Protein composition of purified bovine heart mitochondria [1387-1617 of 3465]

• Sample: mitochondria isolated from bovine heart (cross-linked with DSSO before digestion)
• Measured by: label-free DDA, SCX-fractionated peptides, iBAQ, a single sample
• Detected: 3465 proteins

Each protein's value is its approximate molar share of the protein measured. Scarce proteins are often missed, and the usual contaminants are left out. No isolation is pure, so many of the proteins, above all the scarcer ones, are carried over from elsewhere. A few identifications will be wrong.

• HSPA12B, HSPA12B protein: 11 ppm
• PHYH, Phytanoyl-CoA dioxygenase, peroxisomal: 11 ppm
• PREB, Prolactin regulatory element binding: 11 ppm
• NT5DC3, 5-nucleotidase domain containing 3: 11 ppm
• YIPF3, Protein YIPF: 11 ppm
• CEACAM1, Uncharacterized protein: 11 ppm
• COL4A2, Collagen alpha-2(IV) chain: 11 ppm
• DHRS7B, Dehydrogenase/reductase SDR family member 7B: 11 ppm
• CLEC3B, Tetranectin: 11 ppm
• FLAD1, FAD synthase: 11 ppm
• RRBP1, Ribosome binding protein 1: 11 ppm
• LAMTOR1, Ragulator complex protein LAMTOR1: 11 ppm
• ACTN4, Alpha-actinin-4: 11 ppm
• STT3A, Dolichyl-diphosphooligosaccharide--protein glycosyltransferase subunit STT3A: 11 ppm
• C3, Complement C3: 11 ppm
• PTMA, Prothymosin alpha: 11 ppm
• GET3, ATPase GET3: 11 ppm
• NARS2, Asparaginyl-tRNA synthetase 2, mitochondrial: 11 ppm
• HSPB3, Heat shock protein beta-3: 11 ppm
• GNAI1, Guanine nucleotide-binding protein G(i) subunit alpha-1: 11 ppm
• SERPINA3-1/SERPINA3-2, Serpin A3-1: 11 ppm
• OTUB1, Ubiquitin thioesterase: 11 ppm
• LOC510193, LOC510193 protein: 11 ppm
• LOC616942, Ig-like domain-containing protein: 11 ppm
• AMBP, Protein AMBP: 11 ppm
• SNU13, NHP2-like protein 1: 11 ppm
• NUDT2, Bis(5'-nucleosyl)-tetraphosphatase [asymmetrical]: 10 ppm
• SLC25A44, Solute carrier family 25 member 44: 10 ppm
• PKP2, PKP2 protein: 10 ppm
• G3BP1, Ras GTPase-activating protein-binding protein 1: 10 ppm
• P4HA1, Prolyl 4-hydroxylase subunit alpha-1: 10 ppm
• BRK1, BRICK1, SCAR/WAVE actin nucleating complex subunit: 10 ppm
• MYH1, Myosin-1: 10 ppm
• RPS16, Small ribosomal subunit protein uS9: 10 ppm
• ABHD16A, Phosphatidylserine lipase ABHD16A: 10 ppm
• CIAO2B, Cytosolic iron-sulfur assembly component 2B: 10 ppm
• GORASP2, Golgi reassembly stacking protein 2: 10 ppm
• LOC516355, RNA-binding protein Luc7-like: 10 ppm
• RAB9A, RAB9A, member RAS oncogene family: 10 ppm
• CA2, Carbonic anhydrase 2: 10 ppm
• ARPC5L, Actin-related protein 2/3 complex subunit 5-like protein: 10 ppm
• NDUFAF2, NADH dehydrogenase [ubiquinone] 1 alpha subcomplex assembly factor 2: 10 ppm
• DNAJC5, DnaJ homolog subfamily C member 5: 10 ppm
• ATP6V0D1, V-type proton ATPase subunit d 1: 10 ppm
• CTNND1, Catenin delta 1: 10 ppm
• SLC2A3, Solute carrier family 2, facilitated glucose transporter member 3: 10 ppm
• MYZAP, Myocardial zonula adherens protein: 10 ppm
• APRT, Adenine phosphoribosyltransferase: 10 ppm
• PRKCSH, Glucosidase 2 subunit beta: 10 ppm
• PPP3CC, Serine/threonine-protein phosphatase: 10 ppm
• DDX1, ATP-dependent RNA helicase DDX1: 10 ppm
• NUCB1, Nucleobindin-1: 10 ppm
• DNAJC28, DnaJ heat shock protein family (Hsp40) member C28: 10 ppm
• EXOC2, Exocyst complex component 2: 10 ppm
• IGF2R, Cation-independent mannose-6-phosphate receptor: 10 ppm
• LRRFIP2, Leucine-rich repeat flightless-interacting protein 2: 10 ppm
• HBS1L, HBS1-like protein: 9.9 ppm
• EMC2, ER membrane protein complex subunit 2: 9.9 ppm
• METTL17, Ribosome assembly protein METTL17, mitochondrial: 9.9 ppm
• NUTF2, Nuclear transport factor 2: 9.9 ppm
• MYH10, Myosin-10: 9.9 ppm
• EIF4H, Eukaryotic translation initiation factor 4H: 9.8 ppm
• STX12, STX12 protein: 9.8 ppm
• LYPLAL1, LYPLAL1 protein: 9.8 ppm
• PACSIN2, Protein kinase C and casein kinase substrate in neurons 2: 9.8 ppm
• DNM2, Dynamin-2: 9.8 ppm
• DYNC1LI2, Dynein cytoplasmic 1 light intermediate chain 2: 9.8 ppm
• SUOX, Sulfite oxidase: 9.8 ppm
• LOC514257, Solute carrier family 23 member 2: 9.7 ppm
• ARHGAP1, Rho GTPase activating protein 1: 9.7 ppm
• COL4A1, Collagen alpha-1(IV) chain: 9.7 ppm
• PSMD9, 26S proteasome non-ATPase regulatory subunit 9: 9.7 ppm
• PSMD5, 26S proteasome non-ATPase regulatory subunit 5: 9.7 ppm
• PNLIP, Triacylglycerol lipase: 9.7 ppm
• POLR2C, DNA-directed RNA polymerase II subunit RPB3: 9.7 ppm
• KTN1, Kinectin 1: 9.6 ppm
• FKBP8, Peptidylprolyl isomerase: 9.5 ppm
• AHSG, Alpha-2-HS-glycoprotein: 9.5 ppm
• PIN1, Peptidyl-prolyl cis-trans isomerase NIMA-interacting 1: 9.5 ppm
• VAMP2, Vesicle-associated membrane protein 2: 9.5 ppm
• CSN1S1, Alpha-S1-casein: 9.4 ppm
• LRRC10, Leucine-rich repeat-containing protein 10: 9.4 ppm
• SELENOO, Uncharacterized protein: 9.4 ppm
• DDX17, DDX17 protein: 9.4 ppm
• RPS10, Small ribosomal subunit protein eS10: 9.3 ppm
• DYNLRB1, Dynein light chain roadblock-type 1: 9.3 ppm
• COPG1, Coatomer subunit gamma-1: 9.3 ppm
• LDHD, Lactate dehydrogenase D: 9.3 ppm
• NONO, Non-POU domain containing octamer binding: 9.3 ppm
• MTG1, Mitochondrial ribosome-associated GTPase 1: 9.3 ppm
• CHDH, Choline dehydrogenase: 9.2 ppm
• BGN, Biglycan: 9.2 ppm
• RPL3, Large ribosomal subunit protein uL3: 9.2 ppm
• RDX, Radixin: 9.2 ppm
• RTN4, Reticulon: 9.2 ppm
• COQ10B, Coenzyme Q10B: 9.2 ppm
• SEPTIN11, Septin-11: 9.2 ppm
• MGLL, Monoglyceride lipase: 9.1 ppm
• EPB42, Protein 4.2: 9.1 ppm
• RAB24, RAB24, member RAS oncogene family: 9.1 ppm
• GPC4, Glypican 4: 9.1 ppm
• HYOU1, Hypoxia up-regulated 1: 9.1 ppm
• FAF2, FAS-associated factor 2: 9.1 ppm
• ALPK3, Alpha kinase 3: 9.1 ppm
• CLTC, Clathrin heavy chain 1: 9 ppm
• TM9SF3, Transmembrane 9 superfamily member: 9 ppm
• ADIRF, Adipogenesis regulatory factor: 9 ppm
• SDHAF1, Succinate dehydrogenase assembly factor 1, mitochondrial: 9 ppm
• NECTIN2, Nectin cell adhesion molecule 2: 9 ppm
• COPA, Coatomer subunit alpha: 9 ppm
• DGUOK, Deoxyguanosine kinase: 9 ppm
• PGM5, PGM5 protein: 9 ppm
• RMDN1, Regulator of microtubule dynamics protein 1: 8.9 ppm
• TMEM242, Transmembrane protein 242: 8.9 ppm
• NSFL1C, NSFL1 cofactor p47: 8.9 ppm
• TSPAN14, Tetraspanin: 8.9 ppm
• HM13, Histocompatibility minor 13: 8.9 ppm
• KNG1, Kininogen-1: 8.8 ppm
• ASPN, Asporin: 8.8 ppm
• BTF3L4, Transcription factor BTF3 homolog 4: 8.8 ppm
• APP, Amyloid-beta A4 protein: 8.8 ppm
• HARS2, Histidine--tRNA ligase, mitochondrial: 8.8 ppm
• PDE12, 2',5'-phosphodiesterase 12: 8.7 ppm
• MTHFD1, MTHFD1 protein: 8.7 ppm
• GLRX3, Glutaredoxin-3: 8.7 ppm
• GANAB, Glucosidase II alpha subunit: 8.6 ppm
• PARVA, Parvin alpha: 8.6 ppm
• HSDL1, Inactive hydroxysteroid dehydrogenase-like protein 1: 8.6 ppm
• BOLA-DQA1, BOLA-DQA1 protein: 8.6 ppm
• CATHL6/CATHL5, Cathelicidin-6: 8.6 ppm
• TRABD, TraB domain-containing protein: 8.6 ppm
• RAP2B, RAP2B protein: 8.5 ppm
• PDCD6IP, Programmed cell death 6 interacting protein: 8.5 ppm
• SOD1, Superoxide dismutase [Cu-Zn]: 8.4 ppm
• COASY, Coenzyme A synthase: 8.4 ppm
• SGTA, Small glutamine-rich tetratricopeptide repeat-containing protein alpha: 8.4 ppm
• KANK2, KN motif and ankyrin repeat domain-containing protein 2: 8.4 ppm
• ANP32E, Acidic (Leucine-rich) nuclear phosphoprotein 32 family, member E: 8.4 ppm
• AFG1L, AFG1 like ATPase: 8.4 ppm
• EFHD1, EF-hand domain-containing protein D1: 8.3 ppm
• RBM8A, RNA-binding protein 8A: 8.3 ppm
• RMDN3, Regulator of microtubule dynamics protein 3: 8.2 ppm
• A0A3Q1MUW6, Ig-like domain-containing protein: 8.2 ppm
• LCN2, Lipocalin 2: 8.2 ppm
• ADO, 2-aminoethanethiol dioxygenase: 8.2 ppm
• DMTN, Dematin: 8.2 ppm
• DHRS12, Dehydrogenase/reductase SDR family member 12: 8.1 ppm
• CLIC5, Chloride intracellular channel protein 5: 8.1 ppm
• F11R, Junctional adhesion molecule A: 8.1 ppm
• SETD9, SET domain containing 9: 8.1 ppm
• NSF, N-ethylmaleimide sensitive factor, vesicle fusing ATPase: 8.1 ppm
• TOMM40L, Mitochondrial import receptor subunit TOM40B: 8.1 ppm
• FKBP3, Peptidyl-prolyl cis-trans isomerase FKBP3: 8.1 ppm
• SDC2, Syndecan-2: 8.1 ppm
• ENPP1, Ectonucleotide pyrophosphatase/phosphodiesterase 1: 8 ppm
• SIRT2, NAD-dependent protein deacetylase: 8 ppm
• CDC37, Hsp90 co-chaperone Cdc37: 8 ppm
• STXBP1, Syntaxin-binding protein 1: 8 ppm
• MARCHF5, E3 ubiquitin-protein ligase MARCHF5: 7.9 ppm
• MYH6, Myosin heavy chain 6: 7.9 ppm
• LBR, LBR protein: 7.9 ppm
• PISD, Phosphatidylserine decarboxylase proenzyme, mitochondrial: 7.9 ppm
• RPS23, Small ribosomal subunit protein uS12: 7.9 ppm
• FARSA, FARSA protein: 7.8 ppm
• SKP1, S-phase kinase-associated protein 1: 7.8 ppm
• LMAN1, Lectin, mannose binding 1: 7.8 ppm
• SMTN, Smoothelin: 7.7 ppm
• STT3B, STT3B protein: 7.7 ppm
• GOLGA4, Golgin A4: 7.7 ppm
• RAB8A, Ras-related protein Rab-8A: 7.7 ppm
• G3BP2, G3BP stress granule assembly factor 2: 7.7 ppm
• ARF6, ADP ribosylation factor 6: 7.7 ppm
• CLIC1, Chloride intracellular channel protein 1: 7.6 ppm
• TPP1, Tripeptidyl-peptidase 1: 7.6 ppm
• PABPC4, Polyadenylate-binding protein: 7.6 ppm
• CLEC14A, C-type lectin domain containing 14A: 7.6 ppm
• BAG2, BAG family molecular chaperone regulator 2: 7.6 ppm
• SLC25A5, ADP/ATP translocase 2: 7.6 ppm
• DLG1, Discs large MAGUK scaffold protein 1: 7.6 ppm
• ARMCX3, Armadillo repeat containing X-linked 3: 7.6 ppm
• CHMP5, Charged multivesicular body protein 5: 7.6 ppm
• TMBIM6, Bax inhibitor 1: 7.6 ppm
• XPNPEP3, X-prolyl aminopeptidase 3: 7.5 ppm
• DNLZ, DNL-type zinc finger: 7.5 ppm
• SPARC, SPARC: 7.5 ppm
• BOLA-DRB2, Ig-like domain-containing protein: 7.5 ppm
• STX4, Syntaxin-4: 7.5 ppm
• CIRBP, Cold inducible RNA binding protein: 7.5 ppm
• DDAH2, Putative hydrolase DDAH2: 7.5 ppm
• PSMA7, Proteasome subunit alpha type-7: 7.5 ppm
• REXO2, Oligoribonuclease, mitochondrial: 7.4 ppm
• ACTR1A, ARP1 actin related protein 1 homolog A: 7.4 ppm
• AP2M1, AP-2 complex subunit mu: 7.4 ppm
• MAP7D1, MAP7 domain containing 1: 7.4 ppm
• PSMB2, Proteasome subunit beta type-2: 7.4 ppm
• ADH5, Alcohol dehydrogenase class-3: 7.4 ppm
• LRPAP1, LDL receptor related protein associated protein 1: 7.4 ppm
• ARHGDIB, Rho GDP-dissociation inhibitor 2: 7.4 ppm
• TSG101, TSG101 protein: 7.3 ppm
• YKT6, Synaptobrevin homolog YKT6: 7.3 ppm
• ABAT, 4-aminobutyrate aminotransferase, mitochondrial: 7.3 ppm
• GYG1, Glycogenin 1: 7.3 ppm
• GDI1, Rab GDP dissociation inhibitor alpha: 7.3 ppm
• PALMD, Palmdelphin: 7.3 ppm
• PSME2, Proteasome activator complex subunit 2: 7.3 ppm
• SHISA4, Uncharacterized protein: 7.3 ppm
• CSTB, Cystatin-B: 7.3 ppm
• XIRP1, Cardiomyopathy associated protein 1: 7.3 ppm
• AKR1B1, Aldo-keto reductase family 1 member B1: 7.2 ppm
• CCDC47, PAT complex subunit CCDC47: 7.2 ppm
• TPD52, Uncharacterized protein: 7.2 ppm
• TMPO, Thymopoietin: 7.2 ppm
• KARS, Lysine--tRNA ligase: 7.2 ppm
• SCAMP2, Secretory carrier-associated membrane protein: 7.2 ppm
• LGALS9, Galectin-9: 7.2 ppm
• MTERF2, Mitochondrial transcription termination factor 2: 7.2 ppm
• VTI1B, Vesicle transport through interaction with t-SNAREs homolog 1B: 7.2 ppm
• SLC25A15, Solute carrier family 25 (Mitochondrial carrier: 7.2 ppm
• METTL15, 12S rRNA N(4)-cytidine methyltransferase METTL15: 7.2 ppm
• A0A3Q1LVN2, AA_permease domain-containing protein: 7.1 ppm
• LOC616254, ICAM_N domain-containing protein: 7.1 ppm
• RPS13, Small ribosomal subunit protein uS15: 7.1 ppm
• BoLA-DRA, BoLA-DR-alpha: 7.1 ppm
• PRKAG1, 5'-AMP-activated protein kinase subunit gamma-1: 7.1 ppm
• FXR1, RNA-binding protein FXR1: 7.1 ppm
• A0A3Q1N173, Uncharacterized protein: 7 ppm
• GBE1, 1,4-alpha-glucan branching enzyme 1: 7 ppm
• PYCR3, Pyrroline-5-carboxylate reductase 3: 7 ppm
• PRNP, Major prion protein: 7 ppm
• PGM1, Phosphoglucomutase-1: 7 ppm
• DYNLT3, DYNLT3 protein: 7 ppm